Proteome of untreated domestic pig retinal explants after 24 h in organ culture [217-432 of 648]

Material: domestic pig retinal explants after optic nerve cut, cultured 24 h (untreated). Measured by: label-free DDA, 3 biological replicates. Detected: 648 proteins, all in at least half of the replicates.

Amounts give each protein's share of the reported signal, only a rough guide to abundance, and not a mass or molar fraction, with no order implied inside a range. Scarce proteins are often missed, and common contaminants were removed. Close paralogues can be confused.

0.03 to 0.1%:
* ACTN4, Alpha-actinin-4 from Homo sapiens
* AKR1B1, Aldo-keto reductase family 1 member B1 from Sus scrofa
* ALDH3A2/ALDH3B2/ALDH3A1/…, Aldehyde dehydrogenase family 3 member A2 from Homo sapiens
* AMPH, Amphiphysin from Homo sapiens
* ANP32E, Acidic leucine-rich nuclear phosphoprotein 32 family member E from Homo sapiens
* ANXA5, Annexin A5 from Homo sapiens
* AP2A1, AP-2 complex subunit alpha-1 from Homo sapiens
* ARL3, ADP-ribosylation factor-like protein 3 from Sus scrofa
* ATP2B1, Plasma membrane calcium-transporting ATPase 1 from Sus scrofa
* ATP5ME, ATP synthase F(0) complex subunit e, mitochondrial from Sus scrofa
* ATP5PF, ATP synthase peripheral stalk subunit F6, mitochondrial from Sus scrofa
* ATP6V0A1, V-type proton ATPase 116 kDa subunit a 1 from Homo sapiens
* ATP6V0D1, V-type proton ATPase subunit d 1 from Homo sapiens
* ATP6V1D, V-type proton ATPase subunit D from Homo sapiens
* CALU, Calumenin from Homo sapiens
* CAND1, Cullin-associated NEDD8-dissociated protein 1 from Homo sapiens
* CDC42, Cell division control protein 42 homolog from Sus scrofa
* CEND1, Cell cycle exit and neuronal differentiation protein 1 from Sus scrofa
* CYB5A, Cytochrome b5 from Sus scrofa
* CYB5R3, NADH-cytochrome b5 reductase 3 from Sus scrofa
* DCTN2, Dynactin subunit 2 from Homo sapiens
* DDAH1, N(G),N(G)-dimethylarginine dimethylaminohydrolase 1 from Homo sapiens
* DDB1, DNA damage-binding protein 1 from Homo sapiens
* DDX39B, Spliceosome RNA helicase DDX39B from Sus scrofa
* DLST, Dihydrolipoyllysine-residue succinyltransferase component of 2-oxoglutarate dehydrogenase complex, mitochondrial from Sus scrofa
* DNM1, Dynamin-1 from Homo sapiens
* DPYSL3, Dihydropyrimidinase-related protein 3 from Homo sapiens
* DSTN, Destrin from Sus scrofa
* EEF1G, Elongation factor 1-gamma from Sus scrofa
* EIF4A2/EIF4A1, Eukaryotic initiation factor 4A-II from Homo sapiens
* EPHX1, Epoxide hydrolase 1 from Sus scrofa
* ERH, Enhancer of rudimentary homolog from Homo sapiens
* ESD, S-formylglutathione hydrolase from Sus scrofa
* ETFA, Electron transfer flavoprotein subunit alpha, mitochondrial from Homo sapiens
* ETFB, Electron transfer flavoprotein subunit beta from Sus scrofa
* EWSR1, RNA-binding protein EWS from Homo sapiens
* FSCN1, Fascin from Homo sapiens
* GDI2, Rab GDP dissociation inhibitor beta from Sus scrofa
* GNAI2, Guanine nucleotide-binding protein G(i) subunit alpha-2 from Homo sapiens
* GNB2, Guanine nucleotide-binding protein G(I)/G(S)/G(T) subunit beta-2 from Homo sapiens
* GSTM4/GSTM1/GSTM5/…, Glutathione S-transferase Mu 4 from Homo sapiens
* H1-10, Histone H1.10 from Homo sapiens
* HDGFL3, Hepatoma-derived growth factor-related protein 3 from Homo sapiens
* HMGB2, High mobility group protein B2 from Sus scrofa
* HNRNPA1/HNRNPA1L2, Heterogeneous nuclear ribonucleoprotein A1 from Homo sapiens
* HNRNPM, Heterogeneous nuclear ribonucleoprotein M from Homo sapiens
* HNRNPU, Heterogeneous nuclear ribonucleoprotein U from Homo sapiens
* HSP90AB4P, Putative heat shock protein HSP 90-beta 4 from Homo sapiens
* HSPB1, Heat shock protein beta-1 from Sus scrofa
* IDH3G, Isocitrate dehydrogenase [NAD] subunit gamma, mitochondrial from Homo sapiens
* LAP3, Cytosol aminopeptidase from Sus scrofa
* LASP1, LIM and SH3 domain protein 1 from Homo sapiens
* MAPK1, Mitogen-activated protein kinase 1 from Homo sapiens
* MYL6, Myosin light polypeptide 6 from Sus scrofa
* NAPA, Alpha-soluble NSF attachment protein from Homo sapiens
* NAPB, Beta-soluble NSF attachment protein from Homo sapiens
* NCL, Nucleolin from Homo sapiens
* NGFR, Tumor necrosis factor receptor superfamily member 16 from Homo sapiens
* NSF, Vesicle-fusing ATPase from Homo sapiens
* P4HB, Protein disulfide-isomerase from Homo sapiens
* PAFAH1B1, Platelet-activating factor acetylhydrolase IB subunit alpha from Sus scrofa
* PCBP1, Poly(rC)-binding protein 1 from Homo sapiens
* PDXK, Pyridoxal kinase from Sus scrofa
* PFKL, ATP-dependent 6-phosphofructokinase, liver type from Homo sapiens
* PGD, 6-phosphogluconate dehydrogenase, decarboxylating from Homo sapiens
* PGRMC1, Membrane-associated progesterone receptor component 1 from Sus scrofa
* PHGDH, D-3-phosphoglycerate dehydrogenase from Sus scrofa
* PPIB, Peptidyl-prolyl cis-trans isomerase B from Homo sapiens
* PPP2CA, Serine/threonine-protein phosphatase 2A catalytic subunit alpha isoform from Sus scrofa
* PRKAR2A, cAMP-dependent protein kinase type II-alpha regulatory subunit from Homo sapiens
* PRPS1, Ribose-phosphate pyrophosphokinase 1 from Homo sapiens
* PSMA7/PSMA8, Proteasome subunit alpha type-7 from Homo sapiens
* PTGES3, Prostaglandin E synthase 3 from Homo sapiens
* QDPR, Dihydropteridine reductase from Sus scrofa
* RAB11B/RAB11A, Ras-related protein Rab-11B from Sus scrofa
* RAP1GDS1, Rap1 GTPase-GDP dissociation stimulator 1 from Homo sapiens
* RHOA/RHOC, Transforming protein RhoA from Homo sapiens
* RPE65, Retinoid isomerohydrolase from Homo sapiens
* RPL12, Large ribosomal subunit protein uL11 from Homo sapiens
* RPL30, Large ribosomal subunit protein eL30 from Homo sapiens
* RPLP2, Large ribosomal subunit protein P2 from Homo sapiens
* RPS14, Small ribosomal subunit protein uS11 from Homo sapiens
* RPS18, Small ribosomal subunit protein uS13 from Sus scrofa
* RPS3, Small ribosomal subunit protein uS3 from Sus scrofa
* RPSA, Small ribosomal subunit protein uS2 from Sus scrofa
* S100A14, Protein S100-A14 from Homo sapiens
* SCAMP1, Secretory carrier-associated membrane protein 1 from Sus scrofa
* SDHA, Succinate dehydrogenase [ubiquinone] flavoprotein subunit, mitochondrial from Sus scrofa
* SEPTIN7, Septin-7 from Homo sapiens
* SERPINH1, Serpin H1 from Homo sapiens
* SH3BGRL3, SH3 domain-binding glutamic acid-rich-like protein 3 from Homo sapiens
* SKP1, S-phase kinase-associated protein 1 from Homo sapiens
* SOD2, Superoxide dismutase [Mn], mitochondrial from Sus scrofa
* SQOR, Sulfide:quinone oxidoreductase, mitochondrial from Homo sapiens
* SRI, Sorcin from Homo sapiens
* SRSF7, Serine/arginine-rich splicing factor 7 from Homo sapiens
* STIP1, Stress-induced-phosphoprotein 1 from Homo sapiens
* STX1B, Syntaxin-1B from Homo sapiens
* SV2A, Synaptic vesicle glycoprotein 2A from Homo sapiens
* SYN1, Synapsin-1 from Homo sapiens
* TUBB4A, Tubulin beta-4A chain from Homo sapiens
* TXNL1, Thioredoxin-like protein 1 from Homo sapiens
* UNC119, Protein unc-119 homolog A from Homo sapiens
* VPS35, Vacuolar protein sorting-associated protein 35 from Homo sapiens
* YBX1, Y-box-binding protein 1 from Homo sapiens

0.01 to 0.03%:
* AAK1, AP2-associated protein kinase 1 from Sus scrofa
* ACAT1, Acetyl-CoA acetyltransferase, mitochondrial from Homo sapiens
* ACYP1, Acylphosphatase-1 from Sus scrofa
* AHCYL2/AHCYL1, Adenosylhomocysteinase 3 from Homo sapiens
* AHNAK, Neuroblast differentiation-associated protein AHNAK from Homo sapiens
* AK1, Adenylate kinase isoenzyme 1 from Sus scrofa
* ALDH9A1, 4-trimethylaminobutyraldehyde dehydrogenase from Sus scrofa
* ANXA1, Annexin A1 from Sus scrofa
* ANXA2, Annexin A2 from Sus scrofa
* AP1B1, AP-1 complex subunit beta-1 from Homo sapiens
* AP2B1, AP-2 complex subunit beta from Homo sapiens
* ARPC1A, Actin-related protein 2/3 complex subunit 1A from Homo sapiens
* ATP2B2, Plasma membrane calcium-transporting ATPase 2 from Homo sapiens
* CA3, Carbonic anhydrase 3 from Sus scrofa
* CADPS, Calcium-dependent secretion activator 1 from Homo sapiens
* CALB1, Calbindin from Homo sapiens
* CAPZA2, F-actin-capping protein subunit alpha-2 from Sus scrofa
* CBX3, Chromobox protein homolog 3 from Homo sapiens
* CIRBP, Cold-inducible RNA-binding protein from Homo sapiens
* CSRP1, Cysteine and glycine-rich protein 1 from Homo sapiens
* CTBP1, C-terminal-binding protein 1 from Homo sapiens
* CTNNB1, Catenin beta-1 from Homo sapiens
* DDX1, ATP-dependent RNA helicase DDX1 from Homo sapiens
* DHDH, Trans-1,2-dihydrobenzene-1,2-diol dehydrogenase from Sus scrofa
* DPYSL4, Dihydropyrimidinase-related protein 4 from Homo sapiens
* EEF2, Elongation factor 2 from Homo sapiens
* EIF1/EIF1B, Eukaryotic translation initiation factor 1 from Sus scrofa
* ERP29, Endoplasmic reticulum resident protein 29 from Homo sapiens
* FAM169A, Soluble lamin-associated protein of 75 kDa from Homo sapiens
* FUBP1, Far upstream element-binding protein 1 from Homo sapiens
* FUS/TAF15, RNA-binding protein FUS from Homo sapiens
* GALM, Galactose mutarotase from Sus scrofa
* GET3, ATPase GET3 from Homo sapiens
* GLS, Glutaminase kidney isoform, mitochondrial from Homo sapiens
* GSN, Gelsolin from Sus scrofa
* HADHA, Trifunctional enzyme subunit alpha, mitochondrial from Sus scrofa
* HNRNPL, Heterogeneous nuclear ribonucleoprotein L from Homo sapiens
* HSPA4L, Heat shock 70 kDa protein 4L from Homo sapiens
* HSPH1, Heat shock protein 105 kDa from Homo sapiens
* IDH1, Isocitrate dehydrogenase [NADP] cytoplasmic from Homo sapiens
* ILF2, Interleukin enhancer-binding factor 2 from Homo sapiens
* LSAMP, Limbic system-associated membrane protein from Homo sapiens
* MAPT, Microtubule-associated protein tau from Homo sapiens
* MATR3, Matrin-3 from Homo sapiens
* ME1, NADP-dependent malic enzyme from Sus scrofa
* MTPN, Myotrophin from Homo sapiens
* MYH10, Myosin-10 from Homo sapiens
* MYH9, Myosin-9 from Homo sapiens
* MYL12A/MYL12B/MYL9, Myosin regulatory light chain 12A from Sus scrofa
* NACA, Nascent polypeptide-associated complex subunit alpha from Homo sapiens
* NANS, N-acetylneuraminate-9-phosphate synthase from Homo sapiens
* NAXE, NAD(P)H-hydrate epimerase from Sus scrofa
* NDRG4, Protein NDRG4 from Homo sapiens
* NIT2, Omega-amidase NIT2 from Homo sapiens
* NME2, Nucleoside diphosphate kinase B from Sus scrofa
* NONO, Non-POU domain-containing octamer-binding protein from Homo sapiens
* NPEPPS, Puromycin-sensitive aminopeptidase from Homo sapiens
* NPM1, Nucleophosmin from Homo sapiens
* OAT, Ornithine aminotransferase, mitochondrial from Homo sapiens
* OGDH, 2-oxoglutarate dehydrogenase complex component E1 from Homo sapiens
* PCBP3, Poly(rC)-binding protein 3 from Homo sapiens
* PCMT1, Protein-L-isoaspartate(D-aspartate) O-methyltransferase from Sus scrofa
* PDHB, Pyruvate dehydrogenase E1 component subunit beta, mitochondrial from Homo sapiens
* PDIA6, Protein disulfide-isomerase A6 from Homo sapiens
* PFKP, ATP-dependent 6-phosphofructokinase, platelet type from Homo sapiens
* PON2, Serum paraoxonase/arylesterase 2 from Homo sapiens
* PPP1CC/PPP1CA, Serine/threonine-protein phosphatase PP1-gamma catalytic subunit from Homo sapiens
* PREP, Prolyl endopeptidase from Sus scrofa
* PRKACA, cAMP-dependent protein kinase catalytic subunit alpha from Sus scrofa
* PRPF19, Pre-mRNA-processing factor 19 from Homo sapiens
* PRPH2, Peripherin-2 from Homo sapiens
* PSMA1, Proteasome subunit alpha type-1 from Homo sapiens
* PSMA4, Proteasome subunit alpha type-4 from Homo sapiens
* PSMA5, Proteasome subunit alpha type-5 from Homo sapiens
* PSMA6, Proteasome subunit alpha type-6 from Homo sapiens
* PSMB4, Proteasome subunit beta type-4 from Sus scrofa
* PSMD2, 26S proteasome non-ATPase regulatory subunit 2 from Homo sapiens
* PTGDS, Prostaglandin-H2 D-isomerase from Sus scrofa
* PURA, Transcriptional activator protein Pur-alpha from Homo sapiens
* PYGB, Glycogen phosphorylase, brain form from Homo sapiens
* RAB2A/RAB2B, Ras-related protein Rab-2A from Homo sapiens
* RAB5B, Ras-related protein Rab-5B from Homo sapiens
* RACK1, Small ribosomal subunit protein RACK1 from Sus scrofa
* RBBP4, Histone-binding protein RBBP4 from Homo sapiens
* RPL10A, Large ribosomal subunit protein uL1 from Sus scrofa
* RPL13A/RPL13AP3, Large ribosomal subunit protein uL13 from Sus scrofa
* RPL18, Large ribosomal subunit protein eL18 from Sus scrofa
* RPL4, Large ribosomal subunit protein uL4 from Homo sapiens
* RPL7A, Large ribosomal subunit protein eL8 from Sus scrofa
* RPLP0P6/RPLP0, Putative ribosomal protein uL10-like from Sus scrofa
* RPS17, Small ribosomal subunit protein eS17 from Sus scrofa
* RPS2, Small ribosomal subunit protein uS5 from Homo sapiens
* RPS5, Small ribosomal subunit protein uS7 from Homo sapiens
* RTCB, RNA-splicing ligase RtcB homolog from Sus scrofa
* SEC22B, Vesicle-trafficking protein SEC22b from Homo sapiens
* SELENBP1, Methanethiol oxidase from Homo sapiens
* SEPTIN2, Septin-2 from Homo sapiens
* SEPTIN8, Septin-8 from Homo sapiens
* SLC17A7, Vesicular glutamate transporter 1 from Homo sapiens
* SLC4A8/SLC4A10, Electroneutral sodium bicarbonate exchanger 1 from Homo sapiens
* SNAP91, Clathrin coat assembly protein AP180 from Homo sapiens
* TAGLN3, Transgelin-3 from Homo sapiens
* TKFC, Triokinase/FMN cyclase from Sus scrofa
* TMPO, Lamina-associated polypeptide 2, isoforms beta/gamma from Homo sapiens
* TUFM, Elongation factor Tu, mitochondrial from Homo sapiens
* TXN2, Thioredoxin, mitochondrial from Homo sapiens
* USO1, General vesicular transport factor p115 from Homo sapiens
* VAPB, Vesicle-associated membrane protein-associated protein B from Sus scrofa
* VDAC1, Non-selective voltage-gated ion channel VDAC1 from Sus scrofa
* VDAC2, Non-selective voltage-gated ion channel VDAC2 from Sus scrofa
* VSNL1, Visinin-like protein 1 from Homo sapiens